**Ninjurin-2 (Ninj2) in Mus musculus [Q9JL89]**

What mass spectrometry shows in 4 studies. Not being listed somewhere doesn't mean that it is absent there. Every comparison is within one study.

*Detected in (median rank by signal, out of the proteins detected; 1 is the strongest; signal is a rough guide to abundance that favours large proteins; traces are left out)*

- late 1-cell embryo — #2100 of 5200 (2 studies, 1400 to 2800)
- 1-cell embryo — #1400 of 2500 (1 study)
- late 2-cell embryo — #2100 of 5200 (2 studies, 1800 to 2500)
- MII oocytes — #2500 of 5200 (2 studies, 1800 to 3100)

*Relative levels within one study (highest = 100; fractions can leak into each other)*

- late 2-cell embryo 100, 4-cell embryo 95, late 1-cell embryo 89, 8-cell embryo 65, down to blastocyst 38

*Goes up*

- postnatal day 5 vs day 2 — oocytes isolated from mouse ovaries — quantified only in P5 (n=6)